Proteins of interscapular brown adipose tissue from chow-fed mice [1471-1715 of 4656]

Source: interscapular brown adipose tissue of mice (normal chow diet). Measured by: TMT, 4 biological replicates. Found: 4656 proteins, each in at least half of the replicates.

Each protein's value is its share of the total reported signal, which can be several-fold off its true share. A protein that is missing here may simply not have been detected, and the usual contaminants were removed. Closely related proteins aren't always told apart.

Ctps2 (CTP synthase 2): 190 ppm; Sun2 (SUN domain-containing protein 2): 190 ppm; Rtn4 (Reticulon-4): 190 ppm; Dock9 (Dedicator of cytokinesis protein 9): 190 ppm; Slc25a16 (Solute carrier family 25 member 16): 190 ppm; Mrpl42 (Large ribosomal subunit protein mL42): 190 ppm; Ndufaf7 (Protein arginine methyltransferase NDUFAF7, mitochondrial): 190 ppm; Pald1 (Paladin): 190 ppm; Ccdc6 (Coiled-coil domain-containing protein 6): 190 ppm; Mfge8 (Lactadherin): 190 ppm; Ndufb4 (NADH dehydrogenase [ubiquinone] 1 beta subcomplex subunit 4): 190 ppm; Naga (Alpha-N-acetylgalactosaminidase): 190 ppm; Snx12 (Sorting nexin-12): 190 ppm; Nek9 (Serine/threonine-protein kinase Nek9): 190 ppm; Ccar2 (Cell cycle and apoptosis regulator protein 2): 190 ppm; Psmb5 (Proteasome subunit beta type-5): 190 ppm; Gtf2i (General transcription factor II-I): 190 ppm; Ndufb3 (NADH dehydrogenase [ubiquinone] 1 beta subcomplex subunit 3): 190 ppm.
Acp6 (Lysophosphatidic acid phosphatase type 6): 190 ppm; Arhgef18 (Rho guanine nucleotide exchange factor 18): 190 ppm; Mtnd4 (NADH-ubiquinone oxidoreductase chain 4): 190 ppm; Ralgapb (A2ACC6_MOUSE Ral GTPase-activating protein subunit beta): 190 ppm; Pds5b (Sister chromatid cohesion protein PDS5 homolog B): 190 ppm; Tefm (Transcription elongation factor, mitochondrial): 190 ppm; Adprs (ADP-ribosylhydrolase ARH3): 190 ppm; Bag6 (Large proline-rich protein BAG6): 190 ppm; Gnaq (Guanine nucleotide-binding protein G(q) subunit alpha): 190 ppm; Ddx23 (D3Z0M9_MOUSE MCG18410, isoform CRA_a): 190 ppm; Klhdc7a (Kelch domain-containing protein 7A): 190 ppm; Flnc (Filamin-C): 190 ppm; Uba2 (SUMO-activating enzyme subunit 2): 180 ppm; Rabgef1 (Rab5 GDP/GTP exchange factor): 180 ppm; Arhgef2 (Rho guanine nucleotide exchange factor 2): 180 ppm; Jup (Junction plakoglobin): 180 ppm; Parvb (Beta-parvin): 180 ppm; Nop56 (Nucleolar protein 56): 180 ppm.
Son (Protein SON): 180 ppm; Ahcyl2 (F8WGT1_MOUSE Adenosylhomocysteinase): 180 ppm; Ttll12 (Tubulin--tyrosine ligase-like protein 12): 180 ppm; Hnrnpc (Heterogeneous nuclear ribonucleoproteins C1/C2): 180 ppm; Ighg1 (Ig gamma-1 chain C region secreted form): 180 ppm; Mapt (A2A5Y6_MOUSE Microtubule-associated protein): 180 ppm; Ubfd1 (Ubiquitin domain-containing protein UBFD1): 180 ppm; Use1 (Vesicle transport protein USE1): 180 ppm; Pfas (Phosphoribosylformylglycinamidine synthase): 180 ppm; Cops6 (COP9 signalosome complex subunit 6): 180 ppm; Cbr2 (Carbonyl reductase [NADPH] 2): 180 ppm; Ces1f (Carboxylesterase 1F): 180 ppm; Gapvd1 (GTPase-activating protein and VPS9 domain-containing protein 1): 180 ppm; Mtpn (Myotrophin): 180 ppm; Rpap3 (RNA polymerase II-associated protein 3): 180 ppm; Mtrex (Exosome RNA helicase MTR4): 180 ppm; Ndufb5 (NADH dehydrogenase [ubiquinone] 1 beta subcomplex subunit 5, mitochondrial): 180 ppm; Cog4 (Conserved oligomeric Golgi complex subunit 4): 180 ppm.
Rpl12 (Large ribosomal subunit protein uL11): 180 ppm; Mrpl13 (Large ribosomal subunit protein uL13m): 180 ppm; Impa1 (Inositol monophosphatase 1): 180 ppm; Gpx8 (Probable glutathione peroxidase 8): 180 ppm; Fmo5 (Flavin-containing monooxygenase 5): 180 ppm; Umps (Uridine 5'-monophosphate synthase): 180 ppm; Dhx29 (ATP-dependent RNA helicase DHX29): 180 ppm; Tpmt (Thiopurine S-methyltransferase): 180 ppm; Adss1 (Adenylosuccinate synthetase isozyme 1): 180 ppm; Rpl18 (Large ribosomal subunit protein eL18): 180 ppm; Col15a1 (Collagen alpha-1(XV) chain): 180 ppm; Glrx3 (Glutaredoxin-3): 180 ppm; Golga2 (Golgin subfamily A member 2): 180 ppm; Fscn1 (Fascin): 180 ppm; Atp9a (Probable phospholipid-transporting ATPase IIA): 180 ppm; Hgs (Hepatocyte growth factor-regulated tyrosine kinase substrate): 180 ppm; Preb (Guanine nucleotide-exchange factor SEC12): 180 ppm; Nmnat1 (Nicotinamide/nicotinic acid mononucleotide adenylyltransferase 1): 180 ppm.
Rps12 (Small ribosomal subunit protein eS12): 180 ppm; Cacna2d1 (Voltage-dependent calcium channel subunit alpha-2/delta-1): 180 ppm; Reep3 (Receptor expression-enhancing protein 3): 180 ppm; Slc4a4 (Electrogenic sodium bicarbonate cotransporter 1): 180 ppm; Plin3 (Perilipin-3): 180 ppm; Blvra (Biliverdin reductase A): 180 ppm; Pitpnb (Phosphatidylinositol transfer protein beta isoform): 180 ppm; Fermt3 (Fermitin family homolog 3): 180 ppm; Ehbp1l1 (E9QP49_MOUSE EH domain-binding protein 1-like protein 1): 180 ppm; Camk2d (Calcium/calmodulin-dependent protein kinase type II subunit delta): 180 ppm; Hm13 (Signal peptide peptidase): 180 ppm; Ube2v1 (Ubiquitin-conjugating enzyme E2 variant 1): 180 ppm; Ppp3ca (Protein phosphatase 3 catalytic subunit alpha): 180 ppm; Prep (Prolyl endopeptidase): 180 ppm; Mrpl39 (Large ribosomal subunit protein mL39): 180 ppm; Cmpk2 (UMP-CMP kinase 2, mitochondrial): 180 ppm; Cd151 (CD151 antigen): 180 ppm; Bzw1 (eIF5-mimic protein 2): 180 ppm.
Ahnak2 (E9PYB0_MOUSE Protein Ahnak2): 180 ppm; Tbc1d4 (E9Q6Q8_MOUSE TBC1 domain family member 4): 180 ppm; Arhgef1 (Rho guanine nucleotide exchange factor 1): 180 ppm; Ddah1 (N(G),N(G)-dimethylarginine dimethylaminohydrolase 1): 180 ppm; Trappc11 (Trafficking protein particle complex subunit 11): 180 ppm; Me3 (NADP-dependent malic enzyme, mitochondrial): 180 ppm; Itih1 (Inter-alpha-trypsin inhibitor heavy chain H1): 180 ppm; Timm50 (Mitochondrial import inner membrane translocase subunit TIM50): 180 ppm; Hprt1 (Hypoxanthine-guanine phosphoribosyltransferase): 170 ppm; Pon1 (Serum paraoxonase/arylesterase 1): 170 ppm; Cul4a (Cullin-4A): 170 ppm; Slc27a1 (Long-chain fatty acid transport protein 1): 170 ppm; Mybbp1a (Myb-binding protein 1A): 170 ppm; Lmod1 (Leiomodin-1): 170 ppm; Sf3a1 (Splicing factor 3A subunit 1): 170 ppm; Pde3b (cGMP-inhibited 3',5'-cyclic phosphodiesterase 3B): 170 ppm; Mrpl43 (Q5RL20_MOUSE 39S ribosomal protein L43, mitochondrial): 170 ppm; Galnt2 (Polypeptide N-acetylgalactosaminyltransferase 2): 170 ppm.
Exoc8 (Exocyst complex component 8): 170 ppm; Rpl26 (Large ribosomal subunit protein uL24): 170 ppm; Snap91 (Clathrin coat assembly protein AP180): 170 ppm; Dpysl3 (E9PWE8_MOUSE Dihydropyrimidinase-related protein 3): 170 ppm; Hnrnpf (Heterogeneous nuclear ribonucleoprotein F): 170 ppm; Tmem11 (Transmembrane protein 11, mitochondrial): 170 ppm; Ddx42 (ATP-dependent RNA helicase DDX42): 170 ppm; Inmt (Indolethylamine N-methyltransferase): 170 ppm; Trit1 (tRNA dimethylallyltransferase): 170 ppm; Rps17 (Small ribosomal subunit protein eS17): 170 ppm; Dnm2 (G3X9G4_MOUSE Dynamin-2): 170 ppm; Arhgap17 (Rho GTPase-activating protein 17): 170 ppm; Tfg (Q9Z1A1_MOUSE Protein Tfg): 170 ppm; Sgcd (Delta-sarcoglycan): 170 ppm; Ahctf1 (Protein ELYS): 170 ppm; Ckb (Creatine kinase B-type): 170 ppm; Dnajc13 (G3X922_MOUSE MCG115602): 170 ppm; Gm2a (Ganglioside GM2 activator): 170 ppm.
Srsf1 (Serine/arginine-rich splicing factor 1): 170 ppm; Stxbp3 (Syntaxin-binding protein 3): 170 ppm; Gmds (GDP-mannose 4,6 dehydratase): 170 ppm; Pcmtd1 (Protein-L-isoaspartate O-methyltransferase domain-containing protein 1): 170 ppm; Ipo7 (Importin-7): 170 ppm; Snx3 (Sorting nexin-3): 170 ppm; Sec23b (Protein transport protein Sec23B): 170 ppm; Pfkm (ATP-dependent 6-phosphofructokinase, muscle type): 170 ppm; Pcbp2 (Poly(rC)-binding protein 2): 170 ppm; Plbd1 (Phospholipase B-like 1): 170 ppm; Gvin1 (Interferon-induced very large GTPase 1): 170 ppm; Rab3gap2 (E9QKE4_MOUSE Rab3 GTPase-activating protein non-catalytic subunit): 170 ppm; F10 (Coagulation factor X): 170 ppm; Rpa1 (Replication protein A 70 kDa DNA-binding subunit): 170 ppm; Fbp2 (Fructose-1,6-bisphosphatase isozyme 2): 170 ppm; Ptpn4 (Tyrosine-protein phosphatase non-receptor type 4): 170 ppm; Chkb (Choline/ethanolamine kinase): 170 ppm; Magt1 (Dolichyl-diphosphooligosaccharide--protein glycosyltransferase subunit MAGT1): 170 ppm.
Hdgfl3 (Hepatoma-derived growth factor-related protein 3): 170 ppm; Twf2 (Twinfilin-2): 170 ppm; Snrpa (U1 small nuclear ribonucleoprotein A): 170 ppm; mt-Nd2 (NADH-ubiquinone oxidoreductase chain 2): 170 ppm; P01878 (Ig alpha chain C region): 170 ppm; Psmd7 (26S proteasome non-ATPase regulatory subunit 7): 170 ppm; Rad23b (UV excision repair protein RAD23 homolog B): 170 ppm; Mrps34 (Small ribosomal subunit protein mS34): 170 ppm; Nrdc (Nardilysin): 170 ppm; Pcm1 (Pericentriolar material 1 protein): 170 ppm; Csk (Tyrosine-protein kinase CSK): 170 ppm; Ppp1r21 (Protein phosphatase 1 regulatory subunit 21): 170 ppm; Rab35 (Ras-related protein Rab-35): 170 ppm; Tubb5 (Tubulin beta-5 chain): 170 ppm; Mycbp2 (E3 ubiquitin-protein ligase MYCBP2): 170 ppm; Gmps (GMP synthase [glutamine-hydrolyzing]): 170 ppm; Lss (Lanosterol synthase): 170 ppm; Epn1 (Epsin-1): 170 ppm.
Pdxdc1 (Pyridoxal-dependent decarboxylase domain-containing protein 1): 170 ppm; Cbr3 (Carbonyl reductase [NADPH] 3): 170 ppm; Ambp (Protein AMBP): 160 ppm; Git2 (E9PVA6_MOUSE ARF GTPase-activating protein GIT2): 160 ppm; Purb (Transcriptional regulator protein Pur-beta): 160 ppm; Gpd1l (Glycerol-3-phosphate dehydrogenase 1-like protein): 160 ppm; Prxl2a (Peroxiredoxin-like 2A): 160 ppm; Ckm (Creatine kinase M-type): 160 ppm; Dmxl1 (DmX-like protein 1): 160 ppm; Pdxk (Pyridoxal kinase): 160 ppm; Gbf1 (Q6A099_MOUSE MKIAA0248 protein): 160 ppm; Prpf19 (Pre-mRNA-processing factor 19): 160 ppm; Psmd8 (26S proteasome non-ATPase regulatory subunit 8): 160 ppm; Rangap1 (Ran GTPase-activating protein 1): 160 ppm; Bcs1l (Mitochondrial chaperone BCS1): 160 ppm; Mocs3 (Adenylyltransferase and sulfurtransferase MOCS3): 160 ppm; Lrpap1 (Alpha-2-macroglobulin receptor-associated protein): 160 ppm; Inppl1 (Phosphatidylinositol 3,4,5-trisphosphate 5-phosphatase 2): 160 ppm.
Scpep1 (Retinoid-inducible serine carboxypeptidase): 160 ppm; Dync1li1 (Cytoplasmic dynein 1 light intermediate chain 1): 160 ppm; Sf3b1 (G5E866_MOUSE Splicing factor 3B subunit 1): 160 ppm; Rpl9 (Large ribosomal subunit protein uL6): 160 ppm; Pex16 (Peroxisomal membrane protein PEX16): 160 ppm; Cdc42bpa (Serine/threonine-protein kinase MRCK alpha): 160 ppm; Lrba (E9Q3Y4_MOUSE Lipopolysaccharide-responsive and beige-like anchor protein): 160 ppm; Cul2 (Cullin-2): 160 ppm; Hmga1 (High mobility group protein HMG-I/HMG-Y): 160 ppm; Rmdn2 (Regulator of microtubule dynamics protein 2): 160 ppm; Cox15 (Heme A synthase COX15): 160 ppm; Nck1 (SH2/SH3 adapter protein Nck1): 160 ppm; Tnni2 (Troponin I, fast skeletal muscle): 160 ppm; Nes (Nestin): 160 ppm; Capg (Q99LB4_MOUSE Capping protein (Actin filament), gelsolin-like): 160 ppm; Tpm3 (Tropomyosin alpha-3 chain): 160 ppm; Coa3 (Cytochrome c oxidase assembly factor 3 homolog, mitochondrial): 160 ppm; Ist1 (IST1 homolog): 160 ppm.
Stom (Stomatin): 160 ppm; Palmd (Palmdelphin): 160 ppm; Lyn (Tyrosine-protein kinase Lyn): 160 ppm; Dnm3 (Dynamin-3): 160 ppm; Luzp1 (Leucine zipper protein 1): 160 ppm; Vamp8 (Vesicle-associated membrane protein 8): 160 ppm; Dis3 (Exosome complex exonuclease RRP44): 160 ppm; Ruvbl1 (RuvB-like 1): 160 ppm; Mterf2 (Transcription termination factor 2, mitochondrial): 160 ppm; Cisd2 (CDGSH iron-sulfur domain-containing protein 2): 160 ppm; Fhit (Bis(5'-adenosyl)-triphosphatase): 160 ppm; Eno3 (Beta-enolase): 160 ppm; Cnp (2',3'-cyclic-nucleotide 3'-phosphodiesterase): 160 ppm; Top3b (DNA topoisomerase 3-beta-1): 160 ppm; Trappc10 (Trafficking protein particle complex subunit 10): 160 ppm; Sirt2 (NAD-dependent protein deacetylase sirtuin-2): 160 ppm; Bola3 (BolA-like protein 3): 160 ppm; Shmt1 (Serine hydroxymethyltransferase, cytosolic): 160 ppm.
Kpnb1 (Importin subunit beta-1): 160 ppm; Vps36 (Vacuolar protein-sorting-associated protein 36): 160 ppm; Ss18 (Protein SSXT): 160 ppm; Fubp1 (Far upstream element-binding protein 1): 160 ppm; Mbp (Myelin basic protein): 160 ppm; Map1b (Microtubule-associated protein 1B): 160 ppm; Dnajc19 (Mitochondrial import inner membrane translocase subunit TIM14): 160 ppm; Septin10 (Septin-10): 160 ppm; Vapa (Vesicle-associated membrane protein-associated protein A): 160 ppm; Mrps24 (Small ribosomal subunit protein uS3m): 160 ppm; Smpd1 (Sphingomyelin phosphodiesterase): 160 ppm; Psmb1 (Proteasome subunit beta type-1): 160 ppm; Ece1 (Endothelin-converting enzyme 1): 160 ppm; H6pd (GDH/6PGL endoplasmic bifunctional protein): 160 ppm; Etf1 (Eukaryotic peptide chain release factor subunit 1): 160 ppm; Papss2 (Bifunctional 3'-phosphoadenosine 5'-phosphosulfate synthase 2): 160 ppm; Selenoo (Protein adenylyltransferase SelO, mitochondrial): 160 ppm; Scyl1 (N-terminal kinase-like protein): 160 ppm.
Fnbp1 (Formin-binding protein 1): 160 ppm; Pik3r1 (Phosphatidylinositol 3-kinase regulatory subunit alpha): 160 ppm; Tmem79 (Transmembrane protein 79): 160 ppm; Cr1l (Complement component receptor 1-like protein): 160 ppm; Anpep (Aminopeptidase N): 160 ppm; Exoc2 (Exocyst complex component 2): 160 ppm; Rps15a (Small ribosomal subunit protein uS8): 160 ppm; Dip2b (Disco-interacting protein 2 homolog B): 160 ppm; Snrpa1 (U2 small nuclear ribonucleoprotein A'): 160 ppm; Shpk (Sedoheptulokinase): 160 ppm; Rap1gds1 (Rap1 GTPase-GDP dissociation stimulator 1): 160 ppm.